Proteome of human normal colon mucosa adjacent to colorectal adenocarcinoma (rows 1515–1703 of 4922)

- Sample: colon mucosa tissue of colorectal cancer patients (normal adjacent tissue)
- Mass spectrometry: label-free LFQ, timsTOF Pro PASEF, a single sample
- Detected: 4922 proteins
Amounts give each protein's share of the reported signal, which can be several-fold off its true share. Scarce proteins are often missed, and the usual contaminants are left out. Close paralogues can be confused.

{"Gene": "WASHC5", "Protein id": "Q12768", "Protein name": "WASH complex subunit 5", "Share (ppm)": 80}
{"Gene": "NUP205", "Protein id": "Q92621", "Protein name": "Nuclear pore complex protein Nup205", "Share (ppm)": 80}
{"Gene": "CNBP", "Protein id": "P62633", "Protein name": "CCHC-type zinc finger nucleic acid binding protein", "Share (ppm)": 80}
{"Gene": "SUN2", "Protein id": "Q9UH99", "Protein name": "SUN domain-containing protein 2", "Share (ppm)": 80}
{"Gene": "CHID1", "Protein id": "Q9BWS9", "Protein name": "Chitinase domain-containing protein 1", "Share (ppm)": 80}
{"Gene": "NDUFA4", "Protein id": "O00483", "Protein name": "Cytochrome c oxidase subunit NDUFA4", "Share (ppm)": 80}
{"Gene": "RBM8A", "Protein id": "Q9Y5S9", "Protein name": "RNA-binding protein 8A", "Share (ppm)": 80}
{"Gene": "NASP", "Protein id": "P49321", "Protein name": "Nuclear autoantigenic sperm protein", "Share (ppm)": 80}
{"Gene": "PURA", "Protein id": "Q00577", "Protein name": "Transcriptional activator protein Pur-alpha", "Share (ppm)": 80}
{"Gene": "SNRPG/SNRPGP15", "Protein id": "P62308", "Protein name": "Small nuclear ribonucleoprotein G", "Share (ppm)": 80}
{"Gene": "MCM3", "Protein id": "P25205", "Protein name": "DNA replication licensing factor MCM3", "Share (ppm)": 79}
{"Gene": "HNRNPAB", "Protein id": "Q99729", "Protein name": "Heterogeneous nuclear ribonucleoprotein A/B", "Share (ppm)": 79}
{"Gene": "SH3GLB2", "Protein id": "Q9NR46", "Protein name": "Endophilin-B2", "Share (ppm)": 79}
{"Gene": "RPS27", "Protein id": "P42677", "Protein name": "Small ribosomal subunit protein eS27", "Share (ppm)": 79}
{"Gene": "CASP1", "Protein id": "P29466", "Protein name": "Caspase-1", "Share (ppm)": 79}
{"Gene": "ADSS2", "Protein id": "P30520", "Protein name": "Adenylosuccinate synthetase isozyme 2", "Share (ppm)": 79}
{"Gene": "LANCL1", "Protein id": "O43813", "Protein name": "Glutathione S-transferase LANCL1", "Share (ppm)": 79}
{"Gene": "CLEC3B", "Protein id": "P05452", "Protein name": "Tetranectin", "Share (ppm)": 79}
{"Gene": "GBF1", "Protein id": "Q92538", "Protein name": "Golgi-specific brefeldin A-resistance guanine nucleotide exchange factor 1", "Share (ppm)": 79}
{"Gene": "ANXA13", "Protein id": "P27216", "Protein name": "Annexin A13", "Share (ppm)": 79}
{"Gene": "STXBP3", "Protein id": "O00186", "Protein name": "Syntaxin-binding protein 3", "Share (ppm)": 79}
{"Gene": "RPS17", "Protein id": "P08708", "Protein name": "Small ribosomal subunit protein eS17", "Share (ppm)": 79}
{"Gene": "SAE1", "Protein id": "Q9UBE0", "Protein name": "SUMO-activating enzyme subunit 1", "Share (ppm)": 79}
{"Gene": "DEK", "Protein id": "P35659", "Protein name": "Protein DEK", "Share (ppm)": 78}
{"Gene": "ABCD3", "Protein id": "P28288", "Protein name": "ATP-binding cassette sub-family D member 3", "Share (ppm)": 78}
{"Gene": "EPB41L1", "Protein id": "Q9H4G0", "Protein name": "Band 4.1-like protein 1", "Share (ppm)": 78}
{"Gene": "NIPBL", "Protein id": "Q6KC79", "Protein name": "Nipped-B-like protein", "Share (ppm)": 78}
{"Gene": "SLC26A3", "Protein id": "P40879", "Protein name": "Chloride anion exchanger", "Share (ppm)": 78}
{"Gene": "SLMAP", "Protein id": "Q14BN4", "Protein name": "Sarcolemmal membrane-associated protein", "Share (ppm)": 78}
{"Gene": "RTN3", "Protein id": "O95197", "Protein name": "Reticulon-3", "Share (ppm)": 78}
{"Gene": "PSMD9", "Protein id": "O00233", "Protein name": "26S proteasome non-ATPase regulatory subunit 9", "Share (ppm)": 78}
{"Gene": "DAP3", "Protein id": "P51398", "Protein name": "Small ribosomal subunit protein mS29", "Share (ppm)": 78}
{"Gene": "SLC25A10", "Protein id": "Q9UBX3", "Protein name": "Mitochondrial dicarboxylate carrier", "Share (ppm)": 78}
{"Gene": "RANBP1", "Protein id": "P43487", "Protein name": "Ran-specific GTPase-activating protein", "Share (ppm)": 78}
{"Gene": "RBM12", "Protein id": "Q9NTZ6", "Protein name": "RNA-binding protein 12", "Share (ppm)": 77}
{"Gene": "BOLA2", "Protein id": "Q9H3K6", "Protein name": "BolA-like protein 2", "Share (ppm)": 77}
{"Gene": "PABPC4", "Protein id": "Q13310", "Protein name": "Polyadenylate-binding protein 4", "Share (ppm)": 77}
{"Gene": "SNRPA", "Protein id": "P09012", "Protein name": "U1 small nuclear ribonucleoprotein A", "Share (ppm)": 77}
{"Gene": "QDPR", "Protein id": "P09417", "Protein name": "Dihydropteridine reductase", "Share (ppm)": 77}
{"Gene": "HDHD3", "Protein id": "Q9BSH5", "Protein name": "Haloacid dehalogenase-like hydrolase domain-containing protein 3", "Share (ppm)": 77}
{"Gene": "SPON1", "Protein id": "Q9HCB6", "Protein name": "Spondin-1", "Share (ppm)": 77}
{"Gene": "MCU", "Protein id": "Q8NE86", "Protein name": "Calcium uniporter protein, mitochondrial", "Share (ppm)": 77}
{"Gene": "ORM1", "Protein id": "P02763", "Protein name": "Alpha-1-acid glycoprotein 1", "Share (ppm)": 77}
{"Gene": "METAP1", "Protein id": "P53582", "Protein name": "Methionine aminopeptidase 1", "Share (ppm)": 77}
{"Gene": "CPSF6", "Protein id": "Q16630", "Protein name": "Cleavage and polyadenylation specificity factor subunit 6", "Share (ppm)": 77}
{"Gene": "SRP68", "Protein id": "Q9UHB9", "Protein name": "Signal recognition particle subunit SRP68", "Share (ppm)": 77}
{"Gene": "PELP1", "Protein id": "Q8IZL8", "Protein name": "Proline-, glutamic acid- and leucine-rich protein 1", "Share (ppm)": 77}
{"Gene": "COPS4", "Protein id": "Q9BT78", "Protein name": "COP9 signalosome complex subunit 4", "Share (ppm)": 76}
{"Gene": "SLK", "Protein id": "Q9H2G2", "Protein name": "STE20-like serine/threonine-protein kinase", "Share (ppm)": 76}
{"Gene": "RPL27A", "Protein id": "P46776", "Protein name": "Large ribosomal subunit protein uL15", "Share (ppm)": 76}
{"Gene": "NDUFB3", "Protein id": "O43676", "Protein name": "NADH dehydrogenase [ubiquinone] 1 beta subcomplex subunit 3", "Share (ppm)": 76}
{"Gene": "PLBD1", "Protein id": "Q6P4A8", "Protein name": "Phospholipase B-like 1", "Share (ppm)": 76}
{"Gene": "PRPF6", "Protein id": "O94906", "Protein name": "Pre-mRNA-processing factor 6", "Share (ppm)": 76}
{"Gene": "PPP1CA", "Protein id": "P62136", "Protein name": "Serine/threonine-protein phosphatase PP1-alpha catalytic subunit", "Share (ppm)": 76}
{"Gene": "CDC5L", "Protein id": "Q99459", "Protein name": "Cell division cycle 5-like protein", "Share (ppm)": 76}
{"Gene": "RPL36", "Protein id": "Q9Y3U8", "Protein name": "Large ribosomal subunit protein eL36", "Share (ppm)": 76}
{"Gene": "NDRG2", "Protein id": "Q9UN36", "Protein name": "Protein NDRG2", "Share (ppm)": 76}
{"Gene": "REEP5", "Protein id": "Q00765", "Protein name": "Receptor expression-enhancing protein 5", "Share (ppm)": 76}
{"Gene": "ATP8B1", "Protein id": "O43520", "Protein name": "Phospholipid-transporting ATPase IC", "Share (ppm)": 76}
{"Gene": "OAT", "Protein id": "P04181", "Protein name": "Ornithine aminotransferase, mitochondrial", "Share (ppm)": 76}
{"Gene": "ABCA8", "Protein id": "O94911", "Protein name": "ABC-type organic anion transporter ABCA8", "Share (ppm)": 76}
{"Gene": "TTN", "Protein id": "Q8WZ42", "Protein name": "Titin", "Share (ppm)": 75}
{"Gene": "SNAP23", "Protein id": "O00161", "Protein name": "Synaptosomal-associated protein 23", "Share (ppm)": 75}
{"Gene": "NFKB1", "Protein id": "P19838", "Protein name": "Nuclear factor NF-kappa-B p105 subunit", "Share (ppm)": 75}
{"Gene": "TAP2", "Protein id": "Q03519", "Protein name": "Antigen peptide transporter 2", "Share (ppm)": 75}
{"Gene": "EMC1", "Protein id": "Q8N766", "Protein name": "ER membrane protein complex subunit 1", "Share (ppm)": 75}
{"Gene": "NDUFB8", "Protein id": "O95169", "Protein name": "NADH dehydrogenase [ubiquinone] 1 beta subcomplex subunit 8, mitochondrial", "Share (ppm)": 75}
{"Gene": "L1CAM", "Protein id": "P32004", "Protein name": "Neural cell adhesion molecule L1", "Share (ppm)": 75}
{"Gene": "PTPN23", "Protein id": "Q9H3S7", "Protein name": "Tyrosine-protein phosphatase non-receptor type 23", "Share (ppm)": 75}
{"Gene": "PTGFRN", "Protein id": "Q9P2B2", "Protein name": "Prostaglandin F2 receptor negative regulator", "Share (ppm)": 75}
{"Gene": "CRAT", "Protein id": "P43155", "Protein name": "Carnitine O-acetyltransferase", "Share (ppm)": 75}
{"Gene": "KLC1", "Protein id": "Q07866", "Protein name": "Kinesin light chain 1", "Share (ppm)": 75}
{"Gene": "EIF6", "Protein id": "P56537", "Protein name": "Eukaryotic translation initiation factor 6", "Share (ppm)": 75}
{"Gene": "GBE1", "Protein id": "Q04446", "Protein name": "1,4-alpha-glucan-branching enzyme", "Share (ppm)": 75}
{"Gene": "ITPA", "Protein id": "Q9BY32", "Protein name": "Inosine triphosphate pyrophosphatase", "Share (ppm)": 75}
{"Gene": "TJP2", "Protein id": "Q9UDY2", "Protein name": "Tight junction protein 2", "Share (ppm)": 75}
{"Gene": "PPP5C", "Protein id": "P53041", "Protein name": "Serine/threonine-protein phosphatase 5", "Share (ppm)": 75}
{"Gene": "NDUFB9", "Protein id": "Q9Y6M9", "Protein name": "NADH dehydrogenase [ubiquinone] 1 beta subcomplex subunit 9", "Share (ppm)": 75}
{"Gene": "PDCD5", "Protein id": "O14737", "Protein name": "Programmed cell death protein 5", "Share (ppm)": 75}
{"Gene": "CORO7", "Protein id": "P57737", "Protein name": "Coronin-7", "Share (ppm)": 75}
{"Gene": "RPRD1B", "Protein id": "Q9NQG5", "Protein name": "Regulation of nuclear pre-mRNA domain-containing protein 1B", "Share (ppm)": 75}
{"Gene": "HCLS1", "Protein id": "P14317", "Protein name": "Hematopoietic lineage cell-specific protein", "Share (ppm)": 75}
{"Gene": "PTPRK", "Protein id": "Q15262", "Protein name": "Receptor-type tyrosine-protein phosphatase kappa", "Share (ppm)": 74}
{"Gene": "HDHD5", "Protein id": "Q9BXW7", "Protein name": "Haloacid dehalogenase-like hydrolase domain-containing 5", "Share (ppm)": 74}
{"Gene": "PHGDH", "Protein id": "O43175", "Protein name": "D-3-phosphoglycerate dehydrogenase", "Share (ppm)": 74}
{"Gene": "FAM3C", "Protein id": "Q92520", "Protein name": "Protein FAM3C", "Share (ppm)": 74}
{"Gene": "PGM3", "Protein id": "O95394", "Protein name": "Phosphoacetylglucosamine mutase", "Share (ppm)": 74}
{"Gene": "CSNK1A1/CSNK1A1L", "Protein id": "P48729", "Protein name": "Casein kinase I isoform alpha", "Share (ppm)": 74}
{"Gene": "LCN2", "Protein id": "P80188", "Protein name": "Neutrophil gelatinase-associated lipocalin", "Share (ppm)": 74}
{"Gene": "LAMA2", "Protein id": "P24043", "Protein name": "Laminin subunit alpha-2", "Share (ppm)": 74}
{"Gene": "PAK1", "Protein id": "Q13153", "Protein name": "Serine/threonine-protein kinase PAK 1", "Share (ppm)": 74}
{"Gene": "COL1A1", "Protein id": "P02452", "Protein name": "Collagen alpha-1(I) chain", "Share (ppm)": 74}
{"Gene": "OCIAD1", "Protein id": "Q9NX40", "Protein name": "OCIA domain-containing protein 1", "Share (ppm)": 74}
{"Gene": "UBQLN1", "Protein id": "Q9UMX0", "Protein name": "Ubiquilin-1", "Share (ppm)": 74}
{"Gene": "AGT", "Protein id": "P01019", "Protein name": "Angiotensinogen", "Share (ppm)": 73}
{"Gene": "PDXK", "Protein id": "O00764", "Protein name": "Pyridoxal kinase", "Share (ppm)": 73}
{"Gene": "GRPEL1", "Protein id": "Q9HAV7", "Protein name": "GrpE protein homolog 1, mitochondrial", "Share (ppm)": 73}
{"Gene": "ATG3", "Protein id": "Q9NT62", "Protein name": "Ubiquitin-like-conjugating enzyme ATG3", "Share (ppm)": 73}
{"Gene": "RPL27", "Protein id": "P61353", "Protein name": "Large ribosomal subunit protein eL27", "Share (ppm)": 73}
{"Gene": "PMM2", "Protein id": "O15305", "Protein name": "Phosphomannomutase 2", "Share (ppm)": 73}
{"Gene": "SMARCA5", "Protein id": "O60264", "Protein name": "SWI/SNF-related matrix-associated actin-dependent regulator of chromatin subfamily A member 5", "Share (ppm)": 73}
{"Gene": "PFAS", "Protein id": "O15067", "Protein name": "Phosphoribosylformylglycinamidine synthase", "Share (ppm)": 73}
{"Gene": "PLAA", "Protein id": "Q9Y263", "Protein name": "Phospholipase A-2-activating protein", "Share (ppm)": 73}
{"Gene": "SEL1L", "Protein id": "Q9UBV2", "Protein name": "Protein sel-1 homolog 1", "Share (ppm)": 73}
{"Gene": "RNASE2", "Protein id": "P10153", "Protein name": "Non-secretory ribonuclease", "Share (ppm)": 73}
{"Gene": "NDUFA6", "Protein id": "P56556", "Protein name": "NADH dehydrogenase [ubiquinone] 1 alpha subcomplex subunit 6", "Share (ppm)": 73}
{"Gene": "SKIC2", "Protein id": "Q15477", "Protein name": "Superkiller complex protein 2", "Share (ppm)": 73}
{"Gene": "SLC1A5", "Protein id": "Q15758", "Protein name": "Neutral amino acid transporter B(0)", "Share (ppm)": 73}
{"Gene": "CLPP", "Protein id": "Q16740", "Protein name": "ATP-dependent Clp protease proteolytic subunit, mitochondrial", "Share (ppm)": 72}
{"Gene": "CD63", "Protein id": "P08962", "Protein name": "CD63 antigen", "Share (ppm)": 72}
{"Gene": "MCM5", "Protein id": "P33992", "Protein name": "DNA replication licensing factor MCM5", "Share (ppm)": 72}
{"Gene": "ANK3", "Protein id": "Q12955", "Protein name": "Ankyrin-3", "Share (ppm)": 72}
{"Gene": "STX7", "Protein id": "O15400", "Protein name": "Syntaxin-7", "Share (ppm)": 72}
{"Gene": "SSRP1", "Protein id": "Q08945", "Protein name": "FACT complex subunit SSRP1", "Share (ppm)": 72}
{"Gene": "SSBP1", "Protein id": "Q04837", "Protein name": "Single-stranded DNA-binding protein, mitochondrial", "Share (ppm)": 72}
{"Gene": "STXBP2", "Protein id": "Q15833", "Protein name": "Syntaxin-binding protein 2", "Share (ppm)": 72}
{"Gene": "GALK1", "Protein id": "P51570", "Protein name": "Galactokinase", "Share (ppm)": 72}
{"Gene": "AP3M1", "Protein id": "Q9Y2T2", "Protein name": "AP-3 complex subunit mu-1", "Share (ppm)": 72}
{"Gene": "CRK", "Protein id": "P46108", "Protein name": "Adapter molecule crk", "Share (ppm)": 72}
{"Gene": "C1S", "Protein id": "P09871", "Protein name": "Complement C1s subcomponent", "Share (ppm)": 72}
{"Gene": "LACTB", "Protein id": "P83111", "Protein name": "Serine beta-lactamase-like protein LACTB, mitochondrial", "Share (ppm)": 72}
{"Gene": "TPT1", "Protein id": "P13693", "Protein name": "Translationally-controlled tumor protein", "Share (ppm)": 72}
{"Gene": "PSME3", "Protein id": "P61289", "Protein name": "Proteasome activator complex subunit 3", "Share (ppm)": 72}
{"Gene": "MIA3", "Protein id": "Q5JRA6", "Protein name": "Transport and Golgi organization protein 1 homolog", "Share (ppm)": 71}
{"Gene": "PSMB10", "Protein id": "P40306", "Protein name": "Proteasome subunit beta type-10", "Share (ppm)": 71}
{"Gene": "IDE", "Protein id": "P14735", "Protein name": "Insulin-degrading enzyme", "Share (ppm)": 71}
{"Gene": "DNAJB1", "Protein id": "P25685", "Protein name": "DnaJ homolog subfamily B member 1", "Share (ppm)": 71}
{"Gene": "GMPS", "Protein id": "P49915", "Protein name": "GMP synthase [glutamine-hydrolyzing]", "Share (ppm)": 71}
{"Gene": "RAB5B", "Protein id": "P61020", "Protein name": "Ras-related protein Rab-5B", "Share (ppm)": 71}
{"Gene": "UQCRH", "Protein id": "P07919", "Protein name": "Cytochrome b-c1 complex subunit 6, mitochondrial", "Share (ppm)": 71}
{"Gene": "ADK", "Protein id": "P55263", "Protein name": "Adenosine kinase", "Share (ppm)": 71}
{"Gene": "KLKB1", "Protein id": "P03952", "Protein name": "Plasma kallikrein", "Share (ppm)": 71}
{"Gene": "ZMPSTE24", "Protein id": "O75844", "Protein name": "CAAX prenyl protease 1 homolog", "Share (ppm)": 71}
{"Gene": "DUT", "Protein id": "P33316", "Protein name": "Deoxyuridine 5'-triphosphate nucleotidohydrolase, mitochondrial", "Share (ppm)": 71}
{"Gene": "COMT", "Protein id": "P21964", "Protein name": "Catechol O-methyltransferase", "Share (ppm)": 70}
{"Gene": "MT-ATP8", "Protein id": "P03928", "Protein name": "ATP synthase F(0) complex subunit 8", "Share (ppm)": 70}
{"Gene": "PITPNB", "Protein id": "P48739", "Protein name": "Phosphatidylinositol transfer protein beta isoform", "Share (ppm)": 70}
{"Gene": "PDS5B", "Protein id": "Q9NTI5", "Protein name": "Sister chromatid cohesion protein PDS5 homolog B", "Share (ppm)": 70}
{"Gene": "RPS15A", "Protein id": "P62244", "Protein name": "Small ribosomal subunit protein uS8", "Share (ppm)": 70}
{"Gene": "CPA3", "Protein id": "P15088", "Protein name": "Mast cell carboxypeptidase A", "Share (ppm)": 70}
{"Gene": "DIS3", "Protein id": "Q9Y2L1", "Protein name": "Exosome complex exonuclease RRP44", "Share (ppm)": 70}
{"Gene": "ATP6V1E1", "Protein id": "P36543", "Protein name": "V-type proton ATPase subunit E 1", "Share (ppm)": 70}
{"Gene": "VWA8", "Protein id": "A3KMH1", "Protein name": "von Willebrand factor A domain-containing protein 8", "Share (ppm)": 70}
{"Gene": "GGCT", "Protein id": "O75223", "Protein name": "Gamma-glutamylcyclotransferase", "Share (ppm)": 70}
{"Gene": "EIF4H", "Protein id": "Q15056", "Protein name": "Eukaryotic translation initiation factor 4H", "Share (ppm)": 70}
{"Gene": "PBDC1", "Protein id": "Q9BVG4", "Protein name": "Protein PBDC1", "Share (ppm)": 70}
{"Gene": "SDF2L1", "Protein id": "Q9HCN8", "Protein name": "Stromal cell-derived factor 2-like protein 1", "Share (ppm)": 70}
{"Gene": "G3BP2", "Protein id": "Q9UN86", "Protein name": "Ras GTPase-activating protein-binding protein 2", "Share (ppm)": 70}
{"Gene": "RER1", "Protein id": "O15258", "Protein name": "Protein RER1", "Share (ppm)": 70}
{"Gene": "ACY1", "Protein id": "Q03154", "Protein name": "Aminoacylase-1", "Share (ppm)": 70}
{"Gene": "HLA-DPB1", "Protein id": "P04440", "Protein name": "HLA class II histocompatibility antigen, DP beta 1 chain", "Share (ppm)": 69}
{"Gene": "MT-ND4", "Protein id": "P03905", "Protein name": "NADH-ubiquinone oxidoreductase chain 4", "Share (ppm)": 69}
{"Gene": "PCK1", "Protein id": "P35558", "Protein name": "Phosphoenolpyruvate carboxykinase, cytosolic [GTP]", "Share (ppm)": 69}
{"Gene": "MBOAT7", "Protein id": "Q96N66", "Protein name": "Membrane-bound acylglycerophosphatidylinositol O-acyltransferase MBOAT7", "Share (ppm)": 69}
{"Gene": "RPL13", "Protein id": "P26373", "Protein name": "Large ribosomal subunit protein eL13", "Share (ppm)": 69}
{"Gene": "YKT6", "Protein id": "O15498", "Protein name": "Synaptobrevin homolog YKT6", "Share (ppm)": 69}
{"Gene": "PPP6R3", "Protein id": "Q5H9R7", "Protein name": "Serine/threonine-protein phosphatase 6 regulatory subunit 3", "Share (ppm)": 69}
{"Gene": "LNPEP", "Protein id": "Q9UIQ6", "Protein name": "Leucyl-cystinyl aminopeptidase", "Share (ppm)": 69}
{"Gene": "CSK", "Protein id": "P41240", "Protein name": "Tyrosine-protein kinase CSK", "Share (ppm)": 69}
{"Gene": "CDC42BPB", "Protein id": "Q9Y5S2", "Protein name": "Serine/threonine-protein kinase MRCK beta", "Share (ppm)": 69}
{"Gene": "ALG2", "Protein id": "Q9H553", "Protein name": "Alpha-1,3/1,6-mannosyltransferase ALG2", "Share (ppm)": 69}
{"Gene": "PON2", "Protein id": "Q15165", "Protein name": "Serum paraoxonase/arylesterase 2", "Share (ppm)": 69}
{"Gene": "UCHL3", "Protein id": "P15374", "Protein name": "Ubiquitin carboxyl-terminal hydrolase isozyme L3", "Share (ppm)": 69}
{"Gene": "SERPINB9", "Protein id": "P50453", "Protein name": "Serpin B9", "Share (ppm)": 68}
{"Gene": "SRP14", "Protein id": "P37108", "Protein name": "Signal recognition particle 14 kDa protein", "Share (ppm)": 68}
{"Gene": "MOB1A/MOB1B", "Protein id": "Q9H8S9", "Protein name": "MOB kinase activator 1A", "Share (ppm)": 68}
{"Gene": "RPL10/RPL10L", "Protein id": "P27635", "Protein name": "Large ribosomal subunit protein uL16", "Share (ppm)": 68}
{"Gene": "MPDU1", "Protein id": "O75352", "Protein name": "Mannose-P-dolichol utilization defect 1 protein", "Share (ppm)": 68}
{"Gene": "MRPL12", "Protein id": "P52815", "Protein name": "Large ribosomal subunit protein bL12m", "Share (ppm)": 68}
{"Gene": "UNC45A", "Protein id": "Q9H3U1", "Protein name": "Protein unc-45 homolog A", "Share (ppm)": 68}
{"Gene": "SNX9", "Protein id": "Q9Y5X1", "Protein name": "Sorting nexin-9", "Share (ppm)": 68}
{"Gene": "COQ5", "Protein id": "Q5HYK3", "Protein name": "2-methoxy-6-polyprenyl-1,4-benzoquinol methylase, mitochondrial", "Share (ppm)": 68}
{"Gene": "NCBP1", "Protein id": "Q09161", "Protein name": "Nuclear cap-binding protein subunit 1", "Share (ppm)": 68}
{"Gene": "NDUFC2/NDUFC2-KCTD14", "Protein id": "O95298", "Protein name": "NADH dehydrogenase [ubiquinone] 1 subunit C2", "Share (ppm)": 68}
{"Gene": "LUC7L2", "Protein id": "Q9Y383", "Protein name": "Putative RNA-binding protein Luc7-like 2", "Share (ppm)": 68}
{"Gene": "ACACA", "Protein id": "Q13085", "Protein name": "Acetyl-CoA carboxylase 1", "Share (ppm)": 68}
{"Gene": "FAF2", "Protein id": "Q96CS3", "Protein name": "FAS-associated factor 2", "Share (ppm)": 68}
{"Gene": "PMPCA", "Protein id": "Q10713", "Protein name": "Mitochondrial-processing peptidase subunit alpha", "Share (ppm)": 68}
{"Gene": "TBC1D5", "Protein id": "Q92609", "Protein name": "TBC1 domain family member 5", "Share (ppm)": 67}
{"Gene": "CUL4B", "Protein id": "Q13620", "Protein name": "Cullin-4B", "Share (ppm)": 67}
{"Gene": "AFDN", "Protein id": "P55196", "Protein name": "Afadin", "Share (ppm)": 67}
{"Gene": "CFD", "Protein id": "P00746", "Protein name": "Complement factor D", "Share (ppm)": 67}
{"Gene": "EPS15", "Protein id": "P42566", "Protein name": "Epidermal growth factor receptor substrate 15", "Share (ppm)": 67}
{"Gene": "CHDH", "Protein id": "Q8NE62", "Protein name": "Choline dehydrogenase, mitochondrial", "Share (ppm)": 67}
{"Gene": "MRPL37", "Protein id": "Q9BZE1", "Protein name": "Large ribosomal subunit protein mL37", "Share (ppm)": 67}
{"Gene": "IGKV3D-11/IGKV3-11", "Protein id": "A0A0A0MRZ8", "Protein name": "Immunoglobulin kappa variable 3D-11", "Share (ppm)": 67}
{"Gene": "IGHV1-46/IGHV1-8/IGHV1-3/…", "Protein id": "P01743", "Protein name": "Immunoglobulin heavy variable 1-46", "Share (ppm)": 67}
{"Gene": "SYAP1", "Protein id": "Q96A49", "Protein name": "Synapse-associated protein 1", "Share (ppm)": 67}
{"Gene": "DNAJC11", "Protein id": "Q9NVH1", "Protein name": "DnaJ homolog subfamily C member 11", "Share (ppm)": 67}